**Homo sapiens PTPRA Receptor-type tyrosine-protein phosphatase alpha [P18433] (entries 1 to 262 of 524)**

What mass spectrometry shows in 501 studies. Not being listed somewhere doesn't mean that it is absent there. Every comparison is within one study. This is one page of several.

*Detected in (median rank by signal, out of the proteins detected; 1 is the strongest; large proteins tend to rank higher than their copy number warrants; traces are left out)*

- skeletal muscle myotubes; #860 of 3600 (1 study)
- medulla oblongata; #850 of 2900 (1 study)
- platelets; #960 of 3500 (5 studies, 190 to 1200)
- CA1 region of hippocampus; #1200 of 5300 (1 study)
- differentiated neurons; #960 of 3200 (1 study)
- skin tumor; #1500 of 6500 (1 study)
- entorhinal cortex; #1300 of 4800 (1 study)
- prefrontal cortex; #1800 of 8500 (1 study)
- temporal cortex; #1400 of 4800 (2 studies, 1000 to 1800)
- perirhinal cortex; #1400 of 4900 (1 study)
- blood platelets; #1200 of 3200 (3 studies, 570 to 1600)
- COR-L24 cells; #1900 of 8500 (1 study)
- brainstem; #1400 of 4000 (1 study)
- dentate gyrus; #1500 of 4900 (1 study)
- hippocampus; #1500 of 4800 (3 studies, 1100 to 1900)
- HBLAK cells; #1100 of 2400 (1 study)
- hippocampal graft (Homo sapiens with Mus musculus); #2000 of 7600 (1 study)
- iPSC-derived neural cells; #2100 of 8300 (1 study)
- A673 cells; #1900 of 6300 (1 study)
- cerebral cortex; #1800 of 5500 (4 studies, 1100 to 2100)
- VL-17A cells; #1900 of 6100 (1 study)
- blood; #1400 of 3400 (1 study)
- premotor cortex; #1500 of 3700 (1 study)
- PSN1 cells; #2400 of 8900 (1 study)
- prostate cancer organoids; #2200 of 7100 (1 study)
- adrenal gland; #2200 of 6900 (2 studies, 2100 to 2200)
- D283 Med cells; #2600 of 9600 (1 study)
- hCMEC/D3 cells; #2000 of 5500 (2 studies, 1300 to 2600)
- iPSC-derived neuronal cells; #2400 of 7600 (1 study)
- brain; #1900 of 4900 (4 studies, 1700 to 2000)
- BT-549 cells; #2300 of 7200 (2 studies, 1900 to 2700)
- breast; #2400 of 7300 (1 study)
- proximal tubular epithelial cells; #2200 of 6400 (1 study)
- Merkel cell carcinoma xenograft tumor (Homo sapiens with Mus musculus); #2900 of 11000 (1 study)
- white matter; #1700 of 3600 (3 studies, 830 to 2200)
- CD4+ T cells; #2500 of 7700 (2 studies, 2300 to 2700)
- induced neurons; #2500 of 7800 (2 studies, 2000 to 3100)
- MelJuSo cells; #2300 of 6700 (1 study)
- iPSC-derived astrocytes (Homo sapiens with JC polyomavirus); #2500 of 7600 (1 study)
- iPSC-derived astrocytes; #2400 of 6800 (4 studies, 1900 to 2600)
- parietal cortex; #1800 of 3700 (1 study)
- JJN-3 cells; #2700 of 8400 (1 study)
- olfactory bulb; #1600 of 3000 (2 studies, 1400 to 1900)
- OPM-2 cells; #2700 of 8100 (1 study)
- glioblastoma tumor; #1700 of 3100 (1 study)
- middle temporal gyrus; #1700 of 3200 (1 study)
- substantia nigra; #2100 of 5000 (2 studies, 2000 to 2300)
- T cells; #2200 of 5300 (2 studies, 1600 to 2700)
- meninges; #1700 of 3100 (1 study)
- thoracic aorta; #2500 of 6800 (1 study)
- CD4+ CAR-T cells; #2200 of 5100 (1 study)
- frontal cortex; #2000 of 4100 (3 studies, 1300 to 2600)
- kidney tubulointerstitium; #2600 of 6800 (1 study)
- ARPE-19 cells; #2800 of 8300 (1 study)
- mesenchymal stem cells; #2600 of 6800 (1 study)
- cerebral organoids; #2700 of 7200 (4 studies, 2500 to 4000)
- LGG275 astrocytoma cells; #2300 of 5300 (1 study)
- medulloblastoma tumor; #2900 of 8300 (1 study)
- GSC456 glioblastoma stem cells; #2700 of 7000 (1 study)
- epidermis; #1600 of 2600 (1 study)
- choroid plexus organoids; #2600 of 6300 (1 study)
- carotid atherosclerotic plaque; #2200 of 4400 (1 study)
- occipital artery; #2100 of 4200 (1 study)
- Kasumi-1 cells; #2400 of 5200 (2 studies, 1200 to 3600)
- high-grade glioma; #2000 of 3500 (2 studies, 1300 to 2600)
- temporal artery; #2200 of 4200 (1 study)
- cultured adipocytes; #2600 of 6000 (1 study)
- LP-1 cells; #3000 of 8100 (1 study)
- N/TERT-1 keratinocytes; #2800 of 6900 (1 study)
- sensorimotor cortex; #1900 of 3200 (1 study)
- glioma stem cells; #3100 of 8500 (2 studies, 2500 to 3800)
- temporal lobe; #2100 of 3800 (1 study)
- Ewing sarcoma cells; #2900 of 7300 (1 study)
- medulloblastoma; #3000 of 7700 (2 studies, 2900 to 3100)
- DAOY cells; #2900 of 7000 (1 study)
- peripheral blood mononuclear cells; #2700 of 6300 (3 studies, 2400 to 3400)
- pancreatic cancer cells; #2900 of 7000 (2 studies, 2500 to 3300)
- pancreatic duct-like organoids; #2200 of 4200 (1 study)
- placenta barrier model; #2900 of 7000 (1 study)
- subcutaneous adipose tissue; #2400 of 4800 (2 studies, 2100 to 2700)
- cerebellum; #2100 of 3800 (3 studies, 2100 to 2200)
- iPSC-derived neurons; #3200 of 8100 (3 studies, 2300 to 4100)
- neural progenitor cells; #3000 of 7500 (2 studies, 2500 to 3500)
- skin; #2600 of 5200 (3 studies, 1900 to 3200)
- lung adenocarcinoma cells; #3000 of 7100 (2 studies, 2800 to 3200)
- colorectal tumor; #3200 of 8000 (2 studies, 2000 to 4300)
- pericytes; #2900 of 6500 (1 study)
- exocrine pancreas parenchyma; #2700 of 5900 (1 study)
- brain microvascular endothelial cells; #2900 of 6500 (2 studies, 2600 to 3200)
- ME-1 cells; #2700 of 5800 (1 study)
- breast tumor; #2400 of 4600 (1 study)
- thyroid gland; #2300 of 4100 (2 studies, 2000 to 2600)
- pancreas; #2600 of 5400 (2 studies, 2400 to 2900)
- aortic valve; #2200 of 3800 (1 study)
- MEG-01 cells; #3100 of 7300 (2 studies, 3000 to 3200)
- colorectal adenoma; #2900 of 6300 (2 studies, 2800 to 3000)
- ovarian clear cell carcinoma cells; #2900 of 6100 (1 study)
- monocyte-derived macrophages; #2800 of 5900 (3 studies, 1100 to 3700)
- iPSC-derived endothelial cells; #3100 of 6700 (1 study)
- IGROV1 cells; #2700 of 5200 (1 study)
- monocyte-derived mature dendritic cells; #2300 of 3900 (1 study)
- lymphoma cell lines; #3600 of 9100 (1 study)
- monocyte-derived mature dendritic cells (Homo sapiens with Human alphaherpesvirus 2); #2400 of 3900 (1 study)
- metastatic pancreatic ductal adenocarcinoma tumor; #3200 of 7000 (1 study)
- skin fibroblasts; #3300 of 7300 (2 studies, 3100 to 3500)
- transplanted colon organoids; #2600 of 4700 (1 study)
- endothelial cells; #2500 of 4300 (1 study)
- HAP1 cells; #3300 of 7100 (3 studies, 3200 to 5200)
- articular chondrocytes; #3300 of 7200 (1 study)
- neural stem cells; #3500 of 8400 (2 studies, 2700 to 4300)
- dermal microvascular endothelial cells; #3200 of 6700 (2 studies, 2600 to 3700)
- kidney tubules; #2800 of 5000 (1 study)
- SNU-387 cells; #3100 of 6300 (2 studies, 2400 to 3800)
- differentiated neural progenitor cells; #3000 of 5900 (1 study)
- MDA-MB-231 cells; #3200 of 6500 (10 studies, middle half 3000 to 3700)
- Ishikawa cells; #3300 of 6800 (1 study)
- HepG2 cells; #3400 of 7400 (14 studies, middle half 2800 to 3700)
- monocyte-derived mature dendritic cells (Homo sapiens with Human alphaherpesvirus 1); #2500 of 3900 (1 study)
- MOLM-13 cells; #3400 of 7600 (2 studies, 3300 to 3600)
- aortic smooth muscle cells; #2900 of 5300 (1 study)
- pericytes (Homo sapiens with Severe acute respiratory syndrome coronavirus 2); #3200 of 6500 (1 study)
- Flp-In T-REx 293 cells; #3600 of 8300 (1 study)
- synovial membrane; #3300 of 7000 (1 study)
- SEM cells; #3600 of 8100 (1 study)
- glioblastoma cells; #3400 of 7200 (3 studies, 2000 to 4800)
- pericytes (Homo sapiens with Human immunodeficiency virus 1 with Severe acute respiratory syndrome coronavirus 2); #3300 of 6500 (1 study)
- iPSC-derived cardioids; #2700 of 4600 (1 study)
- HT-1080 cells; #3700 of 8200 (1 study)
- lung; #3500 of 7300 (4 studies, 2300 to 5400)
- MOLT-4 cells; #3200 of 6100 (1 study)
- kidney cortex; #3200 of 6200 (1 study)
- HLE-B3 cells; #2800 of 4600 (1 study)
- CD8+ CAR-T cells; #3300 of 6400 (1 study)
- cortical organoids; #3100 of 5400 (2 studies, 2700 to 3400)
- A549 cells (Homo sapiens with Simian adenovirus Y25 with Severe acute respiratory syndrome coronavirus 2); #3400 of 6400 (1 study)
- liver; #3100 of 5300 (4 studies, 1600 to 4800)
- bone marrow mesenchymal stem cells; #3600 of 7100 (1 study)
- pancreatic tumor; #3700 of 7600 (1 study)
- MCF10A cells; #3600 of 7300 (4 studies, 2100 to 4900)
- KURAMOCHI cells; #3000 of 5100 (1 study)
- SUM159PT cells; #3600 of 7200 (1 study)
- U937 cells; #3100 of 5400 (4 studies, 1800 to 3400)
- HL-60 cells; #3200 of 5600 (2 studies, 2700 to 3700)
- midbrain organoids; #3400 of 6300 (1 study)
- OVSAHO cells; #3000 of 5000 (1 study)
- HMC3 cells; #3800 of 8100 (2 studies, 3500 to 4100)
- PL-21 cells; #3200 of 5700 (1 study)
- dermal fibroblasts; #3300 of 5900 (3 studies, 2300 to 3300)
- NB4 cells; #3300 of 6000 (1 study)
- iPSC-derived microglia; #3500 of 6700 (2 studies, 3200 to 3900)
- KG-1a cells; #3300 of 6000 (1 study)
- T-ALL cells; #3700 of 7500 (1 study)
- CaOV3 cells; #3100 of 5000 (1 study)
- GAMG cells; #3600 of 7000 (2 studies, 3000 to 4300)
- LS1034 cells; #3900 of 7900 (1 study)
- osteoblasts; #3700 of 7100 (1 study)
- bile duct; #3000 of 4600 (1 study)
- colon; #2900 of 4400 (3 studies, 2200 to 3000)
- patient-derived glioblastoma cells; #2800 of 4100 (1 study)
- A549-hACE2 cells; #3600 of 6700 (1 study)
- endothelial colony forming cells; #4000 of 8300 (1 study)
- KBM-7 cells; #3800 of 7500 (1 study)
- lung tumor; #3600 of 6800 (2 studies, 3600 to 3700)
- ES-2 cells; #3100 of 4800 (1 study)
- vertebra; #3300 of 5700 (1 study)
- NCI-H929 cells; #4100 of 8500 (1 study)
- A549 cells; #3800 of 7400 (14 studies, middle half 3400 to 4200)
- granulosa cells; #3400 of 5700 (1 study)
- kidney; #3000 of 4500 (3 studies, 2600 to 3100)
- blood neutrophils; #2900 of 4300 (3 studies, 2500 to 2900)
- OCI-AML3 cells; #3200 of 5200 (2 studies, 2500 to 4000)
- iPSC-derived dopaminergic neurons; #4200 of 8800 (1 study)
- lentoid bodies; #4200 of 8700 (1 study)
- colon goblet cells; #3700 of 6800 (1 study)
- retinal pigment epithelium; #3800 of 7100 (1 study)
- embryonic stem cells; #4300 of 9000 (3 studies, 3300 to 4800)
- HEK293T cells; #4000 of 8000 (8 studies, middle half 3600 to 4900)
- SK-OV-3 cells; #3100 of 4900 (1 study)
- liver metastasis; #3800 of 7000 (1 study)
- TEX cells; #3700 of 6800 (1 study)
- skull; #3200 of 5100 (1 study)
- A549-hACE2 cells (Homo sapiens with Severe acute respiratory syndrome coronavirus 2); #3700 of 6700 (1 study)
- giant cell tumor of bone cells; #3800 of 7000 (1 study)
- T47D cells; #3800 of 6900 (1 study)
- UT-7 cells; #3500 of 5900 (1 study)
- U-87 MG cells; #3400 of 5400 (2 studies, 1300 to 5400)
- cardiac endothelial cells; #4200 of 8400 (1 study)
- testis; #3500 of 5700 (1 study)
- KYSE-270 cells; #4200 of 8300 (1 study)
- MDA-MB-468 cells; #4800 of 11000 (1 study)
- aortic endothelial cells; #4300 of 8600 (1 study)
- JHOC-5 cells; #3300 of 5100 (1 study)
- MM.1S cells; #3900 of 6800 (5 studies, 3400 to 4200)
- lung endothelial cells; #4300 of 8500 (1 study)
- anterior lens capsule; #3400 of 5500 (1 study)
- osteosarcoma cells; #3900 of 7100 (1 study)
- synovial fibroblasts; #3600 of 6000 (1 study)
- hESC-derived organoids; #4000 of 7200 (1 study)
- DKFZ-BT66 cells; #3500 of 5700 (1 study)
- liver endothelial cells; #4300 of 8400 (1 study)
- RD cells; #4100 of 7700 (2 studies, 3100 to 5100)
- SW480 cells; #4000 of 7200 (2 studies, 3900 to 4000)
- HaCaT cells; #4300 of 8400 (3 studies, 4300 to 5300)
- SW620 cells; #4000 of 7200 (2 studies, 3500 to 4500)
- SET-2 cells; #3600 of 5900 (1 study)
- MEL202 R625G-DEG cells; #4200 of 7900 (1 study)
- HUVEC; #4100 of 7500 (4 studies, 2600 to 4400)
- memory T cells; #3500 of 5500 (1 study)
- THP-1 cells; #3700 of 6200 (2 studies, 3300 to 4200)
- skin organoid epidermis; #4000 of 7100 (1 study)
- BT-20 cells; #4300 of 8100 (1 study)
- Jurkat cells; #4100 of 7500 (8 studies, middle half 3400 to 4500)
- keratinocytes; #3300 of 4900 (1 study)
- gingival fibroblasts (Homo sapiens with Human alphaherpesvirus 1); #3400 of 5200 (1 study)
- neutrophils; #3400 of 5000 (1 study)
- brain endothelial cells; #4400 of 8500 (1 study)
- LM2 cells; #4100 of 7100 (1 study)
- kidney endothelial cells; #4400 of 8500 (1 study)
- intestinal organoid monolayers (Homo sapiens with microbial community); #3800 of 6300 (1 study)
- blood outgrowth endothelial cells; #4400 of 8300 (1 study)
- induced hepatocytes; #3700 of 5900 (1 study)
- MV4-11 cells; #4000 of 6700 (5 studies, 1400 to 4200)
- iPSC-derived macrophages; #4600 of 9100 (1 study)
- SK-MEL-28 cells; #5100 of 11000 (1 study)
- CD4+CCR6- T cells; #3400 of 5000 (1 study)
- umbilical vein endothelial cells; #3900 of 6500 (1 study)
- MIA PaCa-2 cells; #4000 of 6800 (5 studies, 2400 to 4800)
- A2780 cells; #3900 of 6300 (2 studies, 2700 to 5100)
- colon organoids; #4200 of 7500 (1 study)
- 1321N1 cells; #5100 of 11000 (1 study)
- RS4;11 cells; #3800 of 5800 (1 study)
- HCT116 cells; #4300 of 7400 (11 studies, middle half 3500 to 4700)
- microglia; #4200 of 7200 (1 study)
- PC-3 cells; #4300 of 7500 (5 studies, 3400 to 4900)
- NCI-H292 cells; #3800 of 6000 (1 study)
- cholangiocytes; #4300 of 7500 (1 study)
- leukemic stem/progenitor cells; #4400 of 7800 (1 study)
- OCI-AML2 cells; #3900 of 6100 (1 study)
- pelvis; #3700 of 5400 (1 study)
- QBI-293 cells; #4200 of 7000 (1 study)
- H441 cells; #4400 of 7700 (2 studies, 3700 to 5200)
- OCI-Ly1 cells; #4500 of 7900 (1 study)
- A375 cells; #4400 of 7500 (2 studies, 3700 to 5100)
- renal proximal tubular epithelial cells; #4000 of 6400 (1 study)
- MCF7 cells; #4500 of 7800 (9 studies, middle half 3600 to 5300)
- K562 cells; #4400 of 7600 (8 studies, middle half 4200 to 4600)
- AML cells; #4000 of 6200 (2 studies, 3700 to 4200)
- LS174T cells; #3900 of 6000 (1 study)
- KG-1 cells; #4000 of 6000 (1 study)
- MRC-5 cells; #3900 of 5900 (1 study)
- OCI-AML5 cells; #3900 of 5900 (1 study)
- tumor; #4000 of 6200 (1 study)
- Hs 578T cells; #3800 of 5500 (1 study)
- NALM-6 cells; #4600 of 8100 (1 study)
- fibroblasts; #4400 of 7200 (2 studies, 4200 to 4500)
- HEL92.1.7 cells; #4000 of 5800 (1 study)
- kidney tubular epithelial cells; #5000 of 9200 (1 study)
- induced pluripotent stem cells; #4600 of 7900 (8 studies, middle half 3600 to 4900)
- NCI-H1975 cells; #4600 of 7900 (1 study)
- HEK293 cells; #4600 of 7800 (14 studies, middle half 3700 to 5300)
- PEO1 cells; #4100 of 6300 (1 study)
- TT cells; #4700 of 8100 (1 study)